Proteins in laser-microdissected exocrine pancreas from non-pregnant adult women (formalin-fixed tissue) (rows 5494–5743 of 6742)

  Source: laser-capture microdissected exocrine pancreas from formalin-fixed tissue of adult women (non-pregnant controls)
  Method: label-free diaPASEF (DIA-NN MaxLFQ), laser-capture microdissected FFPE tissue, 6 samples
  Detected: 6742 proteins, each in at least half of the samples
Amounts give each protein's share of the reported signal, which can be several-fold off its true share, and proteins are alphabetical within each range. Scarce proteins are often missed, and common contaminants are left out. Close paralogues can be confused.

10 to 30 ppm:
ABCA7; ABCB1; AIF1; AIFM2; ANKLE2; APAF1; APOBR; APTX; ARHGAP5; ARHGEF17; ARID2; ARL5A; AVEN; B4GALT7; BCAP29.
BRD8; BTAF1; C5orf24; C6orf47; C8B; CACNA2D2; CAMK1; CAND2; CASP8; CCDC9B; CCM2; CDC123; CDC27; CDC42BPA; CEP57.
CHKA; CHST14; CNRIP1; COIL; COQ3; CORO2A; CPA4; CPEB2; CRELD1; CTDSPL2; CUL9; DCLK1; DGAT1; DGKE; DHX8.
DMAC2; DNAJC30; DUS3L; ELP5; EPG5; EXOC3L2; F2; FBLN2; FBXO38; FBXW11; FICD; FMNL1; GCHFR; GIMAP5; GIMAP7.
GLCE; GNL3L; GNPAT; GSDME; GTF2E2; GTPBP10; GTPBP3; GUF1; HDAC3; HERC5; HEXD; HLA-E; HMOX1; HSD3B1; IFIT1.
IFT56; INPP4A; INTS4; IRAK1; ITPR1; JMJD8; JUN; KLHDC4; KREMEN2; LARP6; LENG1; LETMD1; LPCAT1; LPIN3; LRCH3.
MAN2A2; MAP2K7; MCM3; MFSD5; MIEF1; MKLN1; MPPE1; MPV17; MRGBP; MRTFB; MT-CO3; MTHFR; NBEAL2; NCBP2AS2; NMES1.
NOA1; NSUN5; OVCA2; P4HA1; PABIR1; PAK3; PARG; PCDHB5; PDCL3; PEX14; PGAP4; PGS1; PHF8; PIK3C2A; PLA2G4A.
PLEKHH3; PLOD2; POLG2; POMT1; PPP1R9A; PPP3CB; PRKD1; PTPRG; PTRH1; PUS3; RAB3A; RAB3B; RAB9B; RABL2A/RABL2B; RALGAPA1.
RALYL; RANBP9; RBP5; RMND1; RPP38; RTN4IP1; SCAF11; SERPIND1; SFXN5; SGK3; SHARPIN; SLC1A2; SLC20A2; SLC9A8; SMG8.
SMPDL3A; SNX8; SRXN1; STAP2; STXBP5L; SYNE3; TAPBPL; TASOR; TBC1D2B; TBC1D9; TECPR2; TEX261; THADA; THBS4; TMEM17.
TMEM222; TRIM27; TRMT11; TSPAN15; TXNDC9; USP16; UST; VRK2; WAPL; WDFY3; WDR54; YTHDF1; ZDHHC17; ZGPAT; ZMYND11.
ZNF703.

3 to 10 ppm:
ACBD6; ANAPC16; ARHGEF28; ARRB2; ATL1; BBX; CERS5; CFAP298; CHM; DAAM1; DMXL2; DOCK8; DYNLT1; ESAM; EXOSC1; EXOSC8; FAM234A; FCGBP; GEMIN4; GFOD2; GIGYF1; GIMAP8; GOLIM4; GTPBP6; HABP4; IFIH1; INTS14; IPO13; KCTD18; KDM2A.
L1CAM; LIG4; MAGI3; MANBA; MAP4K4; MGAT5; MRPL52; MRPS21; NHEJ1; OGFOD2; PCF11; PKP1; PPFIBP2; PRX; PTPRS; RASAL3; RBMX2; RIPK2; RNGTT; RSRC1; RXRA; SCAI; SLC35E1; SNX30; SRCIN1; SV2A; SYP; SYT17; TAF6; TAF6L.
TNIP1; TNRC6B; TRMT1L; TSPYL1; TTC39A; WDFY2; WHR1; WRAP53; ZNF629.